PA4579 DUF4105 domain-containing protein, Pseudomonas aeruginosa

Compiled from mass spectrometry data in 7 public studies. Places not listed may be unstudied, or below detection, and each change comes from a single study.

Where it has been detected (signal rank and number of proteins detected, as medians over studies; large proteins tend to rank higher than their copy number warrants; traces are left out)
* cultured cells (Pseudomonas aeruginosa with Pseudomonas phage WCHPA-P1)  #1700 of 3400 (1 study)
* cultured cells  #1800 of 3400 (4 studies, 1100 to 2400)

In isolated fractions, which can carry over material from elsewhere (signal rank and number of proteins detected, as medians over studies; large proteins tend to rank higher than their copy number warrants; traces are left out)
* cultured cells, membranes  #110 of 430 (1 study)

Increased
* Pseudomonas aeruginosa clinical isolate LESB58 grown in cation-adjusted Mueller-Hinton broth | carbenicillin (4 h) vs untreated 4 h control | 2.9-fold (n=4)

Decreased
* Pseudomonas aeruginosa clinical isolate LESB58 grown in cation-adjusted Mueller-Hinton broth | hydrogen peroxide (2 h) vs untreated 2 h control | 2.2-fold (n=4)

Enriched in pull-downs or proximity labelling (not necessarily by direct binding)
* streptavidin enrichments of D3 probe-labelled proteins from Pseudomonas aeruginosa PAO1 cells | 20 µM D3 probe enrichment vs DMSO | 2.1-fold (n=4)
* streptavidin enrichments of D3 probe-labelled proteins from Pseudomonas aeruginosa PAO1 cells | 50 µM D3 probe enrichment vs DMSO | 3.2-fold (n=4)
* streptavidin enrichments of D3 probe-labelled proteins from Pseudomonas aeruginosa PAO1 cells | 100 µM D3 probe enrichment vs DMSO | 5-fold (n=4)